**NOLC1 (Nucleolar and coiled-body phosphoprotein 1) in Macaca mulatta**

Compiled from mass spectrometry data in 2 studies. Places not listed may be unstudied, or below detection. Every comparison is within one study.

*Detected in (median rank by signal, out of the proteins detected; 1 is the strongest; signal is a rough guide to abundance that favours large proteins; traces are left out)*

pituitary gland [#2100 of 7200 (1 study)]
pancreas [#2500 of 5300 (1 study)]
spleen [#2800 of 6400 (1 study)]
cecum [#2900 of 6500 (1 study)]
thymus [#3200 of 6800 (1 study)]
liver [#2700 of 4900 (1 study)]
uterus [#3000 of 4800 (1 study)]
duodenum [#3400 of 5900 (1 study)]
adrenal gland [#3700 of 7100 (1 study)]
stomach [#3700 of 6600 (1 study)]
fallopian tube [#3800 of 6400 (1 study)]
supramarginal gyrus [#3800 of 6200 (1 study)]
frontal pole [#3800 of 6000 (1 study)]

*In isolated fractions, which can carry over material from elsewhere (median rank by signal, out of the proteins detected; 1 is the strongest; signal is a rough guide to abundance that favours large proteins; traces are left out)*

prefrontal cortex, heat-stable fraction [#250 of 1200 (1 study)]